Felis catus ATP6V1E1 ATPase H+ transporting V1 subunit E1

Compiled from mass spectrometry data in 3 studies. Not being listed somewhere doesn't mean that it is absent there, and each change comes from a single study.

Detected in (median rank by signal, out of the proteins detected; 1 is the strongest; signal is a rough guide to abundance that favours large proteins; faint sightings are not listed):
- brain | no. 150 of 1300 (1 study)
- renal cortex | no. 400 of 2600 (1 study)
- renal medulla | no. 610 of 2400 (1 study)
- oocytes | no. 1000 of 3200 (1 study)